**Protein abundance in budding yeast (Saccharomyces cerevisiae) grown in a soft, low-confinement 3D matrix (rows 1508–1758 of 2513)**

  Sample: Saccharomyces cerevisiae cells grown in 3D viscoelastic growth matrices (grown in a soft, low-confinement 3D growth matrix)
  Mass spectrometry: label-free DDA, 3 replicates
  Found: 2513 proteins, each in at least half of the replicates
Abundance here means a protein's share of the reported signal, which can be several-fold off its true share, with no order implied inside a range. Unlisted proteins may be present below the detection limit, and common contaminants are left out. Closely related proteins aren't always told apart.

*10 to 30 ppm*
  ADI1, Acireductone dioxygenase [N1NY62]
  AIM24, Altered inheritance of mitochondria protein 24, mitochondrial [A6ZQ37]
  ATG7, Ubiquitin-like modifier-activating enzyme ATG7 [P38862]
  ATP11, Protein ATP11, mitochondrial [P32453]
  AWRI1631_102200, YJR019Cp-like protein [B5VLI4]
  AWRI1631_102350, Nuclear pore complex protein Nup85 [B5VLJ7]
  AWRI1631_130190, YML115Cp-like protein [B5VP15]
  AWRI1631_134080, YMR272Cp-like protein [B5VQ36]
  AWRI1631_153160, YOR160Wp-like protein [B5VS48]
  AWRI1631_154090, Translation initiation factor eIF2B subunit gamma [B5VSE1]
  AWRI1631_162480, YPL019Cp-like protein [B5VTE3]
  AWRI1631_21870, Exocyst complex component EXO84 [B5VE64]
  AWRI1631_73680, YGR145Wp-like protein [B5VJ89]
  AWRI1631_80920, YHR039Cp-like protein [B5VJX1]
  BIO2, biotin synthase [A6ZUU2]
  BOS1, Protein transport protein BOS1 [A7A0Y2]
  BRE5, UBP3-associated protein BRE5 [P53741]
  C1Q_00984, YMR086W-like protein [C7GL40]
  C1Q_02695, YLR064W-like protein [C7GQN9]
  C1Q_03687, YNL181W-like protein [C7GTF4]
  C1Q_04210, YJR008W-like protein [C7GUT3]
  C1Q_04513, YKL091C-like protein [C7GVL9]
  CENPK1137D_1082, Dre2p [N1P2S1]
  CENPK1137D_1218, Laa1p [N1P0U0]
  CENPK1137D_1582, Mrp51p [N1P1J2]
  CENPK1137D_1752, Mak3p [N1P245]
  CENPK1137D_1854, Atp15p [N1NXU9]
  CENPK1137D_1864, Pyridoxamine 5'-phosphate oxidase N-terminal domain-containing protein [N1NXV5]
  CENPK1137D_1920, non-specific serine/threonine protein kinase [N1NW96]
  CENPK1137D_2022, Rrp6p [N1P2W1]
  CENPK1137D_2068, 5'-3' exoribonuclease [N1NWV4]
  CENPK1137D_2373, Sorting nexin-3 [N1NXJ1]
  CENPK1137D_2385, Rab proteins geranylgeranyltransferase component A [N1NX31]
  CENPK1137D_2651, Sam50p [N1NWQ0]
  CENPK1137D_2780, Atx1p [N1NXZ5]
  CENPK1137D_2854, Gpg1p [N1P3G7]
  CENPK1137D_298, Uncharacterized protein [N1NYQ9]
  CENPK1137D_3050, Mrp13p [N1P5T8]
  CENPK1137D_3079, Vid30p [N1P408]
  CENPK1137D_3397, calcium/calmodulin-dependent protein kinase [N1P385]
  CENPK1137D_3402, Secreted protein CSS2 C-terminal domain-containing protein [N1P390]
  CENPK1137D_3430, Histone H2A.Z-specific chaperone CHZ1 [N1P6V3]
  CENPK1137D_3468, beta-ketoacyl-[acyl-carrier-protein] synthase I [N1PA42]
  CENPK1137D_3684, CDP-diacylglycerol--serine O-phosphatidyltransferase [N1P5S6]
  CENPK1137D_3969, TBP-associated factor 12 [N1P6N7]
  CENPK1137D_3985, Sec1p [N1P8B1]
  CENPK1137D_3999, Small ribosomal subunit protein mS35 [N1P6R4]
  CENPK1137D_4093, Tryptophan--tRNA ligase, mitochondrial [N1PAG7]
  CENPK1137D_416, EKC/KEOPS complex subunit CGI121 [N1NZD6]
  CENPK1137D_4344, Grh1p [N1P7Q5]
  CENPK1137D_436, Fcf2p [N1NZG0]
  CENPK1137D_4404, O-acyltransferase [N1P7V8]
  CENPK1137D_4444, Protein PBN1 [N1P7Y3]
  CENPK1137D_4569, Sco2p [N1P882]
  CENPK1137D_4956, Protein MAK16 [N1P8W4]
  CENPK1137D_4976, Erp2p [N1P8X3]
  CENPK1137D_501, Avl9p [N1NZN1]
  CENPK1137D_5167, 37S ribosomal protein S25, mitochondrial [N1P4F8]
  CENPK1137D_573, Pre-mRNA-processing factor 19 [N1NZD9]
  CENPK1137D_696, Pex30p [N1P010]
  CENPK1137D_784, Uncharacterized protein [N1NYT7]
  CENPK1137D_975, Malic enzyme [N1P7X6]
  CENPK1137D_997, HECT-type E3 ubiquitin transferase [N1P2I8]
  CET1, mRNA-capping enzyme subunit beta [A6ZW27]
  COQ4, Ubiquinone biosynthesis protein COQ4, mitochondrial [B5VG95]
  COX5B, Cytochrome c oxidase subunit 5B, mitochondrial [P00425]
  CST6, Transcription factor [A6ZVN3]
  DIA1, Dia1p [C7GPU6]
  EC1118_1B15_0485g, ribose-phosphate diphosphokinase [C8Z3S8]
  EC1118_1D0_0188g, Serine/threonine-protein phosphatase [C8Z6B5]
  EC1118_1D0_1772g, Pbp4p [C8Z4L6]
  EC1118_1D0_2080g, non-specific serine/threonine protein kinase [C8Z4P3]
  EC1118_1D0_2850g, Small ribosomal subunit protein uS10m [C8Z4W1]
  EC1118_1D0_3048g, E2 ubiquitin-conjugating enzyme [C8Z4X8]
  EC1118_1E8_0078g, Hpa3p [C8Z6S5]
  EC1118_1G1_1937g, Pan2p [C8Z8F4]
  EC1118_1G1_4731g, Ras-related protein RSR1 [C8Z946]
  EC1118_1G1_5413g, EC1118_1G1_5413p [C8Z9A3]
  EC1118_1G1_5842g, 6-phosphogluconolactonase-like protein [C8Z9E0]
  EC1118_1I12_1992g, Eps1p [C8ZAP4]
  EC1118_1K5_0155g, Proteasome assembly chaperone 2 [C8ZBX4]
  EC1118_1K5_1222g, Abf1p [C8ZC63]
  EC1118_1K5_2476g, Lac1p [C8ZCF8]
  EC1118_1K5_3521g, Mrpl20p [C8ZCP6]
  EC1118_1L10_0793g, Ribosome biogenesis protein RLP24 [C8ZCY1]
  EC1118_1M3_0430g, Vps9p [C8ZEA7]
  EC1118_1N9_3092g, tRNA (adenine(58)-N(1))-methyltransferase non-catalytic subunit TRM6 [C8ZGG7]
  EC1118_1O4_0804g, DNA mismatch repair protein MSH2 [C8ZHM5]
  EC1118_1O4_2366g, Casein kinase II subunit beta [C8ZI01]
  EC1118_1O4_4357g, dynamin GTPase [C8ZGW6]
  EC1118_1O4_5237g, Cation-transporting ATPase [C8ZH41]
  EC1118_1P2_1937g, Syh1p [C8ZIS5]
  EFR3, Protein EFR3 [Q03653]
  GET1, Golgi to ER traffic protein 1 [A6ZUX3]
  GET2, Golgi to ER traffic protein 2 [C8Z795]
  GPI16, GPI transamidase component GPI16 [P38875]
  GRE2, NADPH-dependent methylglyoxal reductase GRE2 [Q12068]
  GRX5, Monothiol glutaredoxin-5, mitochondrial [A6ZWI9]
  GYP5, GTPase-activating protein GYP5 [C7GTQ6]
  HBN1, Hbn1p [C7GSY4]
  HEF3, Translation elongation factor 3 (EF-3) [A6ZS63]
  HLJ1, Hlj1p [C7GU61]
  HOC1, Putative glycosyltransferase HOC1 [P47124]
  K7_COG4, Conserved oligomeric Golgi complex subunit 4 [G2WPS1]
  K7_COQ9, Ubiquinone biosynthesis protein [G2WJ32]
  K7_CYC3, Holocytochrome c-type synthase [G2W8J1]
  K7_DIP2, K7_Dip2p [G2WIW8]
  K7_DSL1, K7_Dsl1p [G2WLK8]
  K7_DYN2, Dynein light chain [G2WBG0]
  K7_ECM16, RNA helicase [G2WKH9]
  K7_MOT2, K7_Mot2p [G2WCV7]
  K7_NAR1, Cytosolic Fe-S cluster assembly factor NAR1 [G2WLM6]
  K7_NAT3, K7_Nat3p [G2WPU5]
  K7_NOP4, K7_Nop4p [G2WPD4]
  K7_NPY1, NAD(+) diphosphatase [G2WE29]
  K7_PEX19, Peroxisomal membrane protein import receptor PEX19 [G2WC96]
  K7_PTC1, K7_Ptc1p [G2WCE8]
  K7_RCL1, K7_Rcl1p [G2WMM1]
  K7_RGA2, K7_Rga2p [G2WBB6]
  K7_RPO26, DNA-directed RNA polymerases I, II, and III subunit RPABC2 [G2WPZ8]
  K7_RRS1, Ribosome biogenesis regulatory protein [G2WNG0]
  K7_RXT2, K7_Rxt2p [G2W9A2]
  K7_SAP155, K7_Sap155p [G2WDI1]
  K7_SEC28, Coatomer subunit epsilon [G2WG72]
  K7_SEC3, K7_Sec3p [G2WCN9]
  K7_SNF4, 5'-AMP-activated protein kinase subunit gamma [G2WDY6]
  K7_SPC3, Signal peptidase subunit 3 [G2WIQ8]
  K7_TFA2, Transcription initiation factor IIE subunit beta [G2WI90]
  K7_VPS45, K7_Vps45p [G2WE05]
  K7_YDR063W, K7_Ydr063wp [G2WAG7]
  K7_YKL077W, K7_Ykl077wp [G2WHV5]
  K7_YLR345W, K7_Ylr345wp [G2WJG4]
  K7_YNL035C, K7_Ynl035cp [G2WM68]
  K7_YNR029C, K7_Ynr029cp [G2WL85]
  KAP120, Importin beta-like protein KAP120 [Q02932]
  KTI12, Protein KTI12 [P34253]
  LIP5, Lipoyl synthase, mitochondrial [H0GNS0]
  LSM5, LSM complex subunit LSM5 [C7GQ50]
  MCM7, DNA replication licensing factor MCM7 [N1P8F4]
  MDS3, Negative regulator of sporulation MDS3 [P53094]
  MED4, Mediator of RNA polymerase II transcription subunit 4 [B3LJK4]
  MET1, uroporphyrinogen-III C-methyltransferase [A7A029]
  MON2, Monensin sensitivity protein [A6ZSI2]
  MOT1, TATA-binding protein-associated factor mot1 [A6ZWG9]
  MPD1, Protein disulfide-isomerase MPD1 [Q12404]
  MRPL1, Ribosomal protein [A6ZY77]
  MRPL15, Large ribosomal subunit protein mL57 [P36523]
  MRPL28, Large ribosomal subunit protein mL40 [P36527]
  MRPL4, Large ribosomal subunit protein uL29m [P36517]
  MRPS5, Small ribosomal subunit protein uS5m [P33759]
  MSC6, Meiotic sister-chromatid recombination protein 6, mitochondrial [Q08818]
  MSY1, Tyrosine--tRNA ligase, mitochondrial [P48527]
  NMD2, Nonsense-mediated mRNA decay protein 2 [P38798]
  NRD1, Nuclear pre-mRNA down-regulation [A6ZRJ2]
  NSG2, Protein NSG2 [P53898]
  PBS2, mitogen-activated protein kinase kinase [C7GQ00]
  PDS5, Protein required for establishment and maintenance of sister chromatid condensation and cohesion [A6ZMD5]
  PFK26, 6-phosphofructose-2-kinase [A6ZVH0]
  POL1, DNA polymerase alpha catalytic subunit A [P13382]
  PTH2, Peptidyl-tRNA hydrolase 2 [P34222]
  RFA2, Rfa2p [C7GWQ9]
  RHO5, Rho GTPase [A6ZRQ6]
  RKI1, Ribose-5-phosphate isomerase [A6ZNU5]
  RPC10, Rpc10p [C7GXW4]
  RRP43, Ribosomal RNA-processing protein 43 [C7GQ22]
  RRP8, Ribosomal RNA-processing protein 8 [C7GVQ3]
  RTT103, Regulator of Ty1 transposition protein 103 [Q05543]
  SBH2, Protein transport protein [C7GKJ8]
  SCRG_00140, Ubiquitin-activating enzyme E1-like [B3LFR0]
  SCRG_00207, Large ribosomal subunit protein mL38 [B3LFX5]
  SCRG_00242, Inositol-1-monophosphatase [B3LG07]
  SCRG_00709, D-aminoacyl-tRNA deacylase [B3LH99]
  SCRG_00751, Ribonuclease H [B3LHW8]
  SCRG_00941, Mitochondrial 60S ribosomal protein L25 [B3LIF0]
  SCRG_01106, CUE domain-containing protein [B3LHH3]
  SCRG_01208, Protein SSM1 [B3LHR6]
  SCRG_01369, Uncharacterized protein [B3LJ25]
  SCRG_01947, V-type proton ATPase subunit a [B3LLU8]
  SCRG_02519, AP-1 complex subunit gamma [B3LL90]
  SCRG_03244, Ribosome biogenesis [B3LNW7]
  SCRG_03532, Protein kinase YAK1 [B3LPX7]
  SCRG_03596, Structural maintenance of chromosomes protein [B3LQ37]
  SCRG_03672, Signal peptidase complex subunit 1 [B3LQB0]
  SCRG_04145, Ribosomal RNA small subunit methyltransferase NEP1 [B3RH77]
  SCRG_04282, WH2 domain-containing protein [B3RHL0]
  SCRG_04449, 2-hydroxyacyl-CoA lyase [B3LRZ6]
  SCRG_04496, Glucose repression protein GAL83 [B3LS40]
  SCRG_05688, Acetyl-coenzyme A synthetase [B3LUY8]
  SCY_0311, p-body associated protein [A6ZL41]
  SCY_0589, Conserved protein [A6ZTJ6]
  SCY_0643, Conserved protein [A6ZTQ0]
  SCY_2792, Conserved protein [A6ZVS6]
  SCY_3351, Conserved protein [A6ZZU1]
  SCY_3511, Conserved protein [A7A0J5]
  SDH4, Succinate dehydrogenase [ubiquinone] cytochrome b small subunit, mitochondrial [P37298]
  SEC11, Signal peptidase complex catalytic subunit SEC11 [P15367]
  SEL1, Conserved protein [A6ZM49]
  SIS2, Sit4 suppressor [A7A032]
  SKI8, Antiviral protein SKI8 [Q02793]
  SOF1, Sof1p [C7GPG8]
  SQT1, Ribosome assembly protein SQT1 [P35184]
  STT4, Phosphatidylinositol 4-kinase STT4 [P37297]
  SVP26, Protein SVP26 [P38869]
  SWP1, Dolichyl-diphosphooligosaccharide--protein glycosyltransferase subunit SWP1 [Q02795]
  SYO1, Synchronized import protein 1 [Q07395]
  TAN1, tRNA acetylation [A6ZTV8]
  TFA1, Transcription factor tfIIE large subunit [A6ZZT5]
  THO2, THO complex subunit 2 [P53552]
  TPO3, Polyamine transporter 3 [Q06451]
  TRM5, tRNA (guanine(37)-N1)-methyltransferase [N1P242]
  UBX5, Ubx5p [C7GWM7]
  USO1, Uso1p [C7GT80]
  VIN7_0114, ATPAse stabilizing protein 1 [H0GC33]
  VIN7_0563, Large ribosomal subunit protein mL49 [H0GD84]
  VIN7_10497, Chorismate mutase [H0H2D5]
  VIN7_1250, Guanosine-diphosphatase [H0GFC8]
  VIN7_1434, Oxa1p [H0GFF9]
  VIN7_1592, Decapping nuclease [H0GFY4]
  VIN7_1632, DNA replication licensing factor MCM6 [H0GG20]
  VIN7_1752, Alpha-1,3/1,6-mannosyltransferase ALG2 [H0GG91]
  VIN7_1974, Cargo-transport protein YPP1 [H0GGU3]
  VIN7_2174, Protein phosphatase [H0GHC8]
  VIN7_2261, ATP-dependent RNA helicase DBP8 [H0GHK2]
  VIN7_2288, Pre-rRNA-processing protein RIX1 [H0GHM7]
  VIN7_2523, Pfd1p [H0GIH6]
  VIN7_2695, Rav1p [H0GIP5]
  VIN7_2884, AP complex subunit beta [H0GJ15]
  VIN7_3063, Presequence translocated-associated motor subunit PAM17 [H0GJN5]
  VIN7_3201, Efficient mitochondria targeting-associated protein 19 [H0GK21]
  VIN7_3569, Nucleoporin NUP188 [H0GLP2]
  VIN7_3787, Sip5p [H0GL57]
  VIN7_3838, Vti1p [H0GLA5]
  VIN7_3932, Lip1p [H0GLI9]
  VIN7_4171, U3 small nucleolar ribonucleoprotein protein IMP4 [H0GML6]
  VIN7_4439, Rpb11p [H0GNB1]
  VIN7_4547, Leo1p [H0GNN8]
  VIN7_4861, Uip4p [H0GPE2]
  VIN7_5185, Ski3p [H0GQ89]
  VIN7_5636, Trehalose-6-phosphate synthase [H0GRC6]
  VIN7_5939, protein-tyrosine-phosphatase [H0GS28]
  VIN7_6841, Rgd2p [H0GU78]
  VIN7_7084, Seh1p [H0GUR4]
  VIN7_7121, Sds23p [H0GUT9]
  VIN7_8333, Malate dehydrogenase [H0GXG6]
  VIN7_8981, Tsl1p [H0GYX2]
  VIN7_9698, Multifunctional methyltransferase subunit trm112 [H0H0J8]
  YGK1, 5'-deoxynucleotidase YGK1 [P53144]
  YGR237C, Uncharacterized protein YGR237C [P50089]
  YPL067C, Uncharacterized protein YPL067C [Q02754]
  YPR114W, Uncharacterized TLC domain-containing protein YPR114W [Q06107]
  YRA2, RNA annealing protein YRA2 [B3LQP5]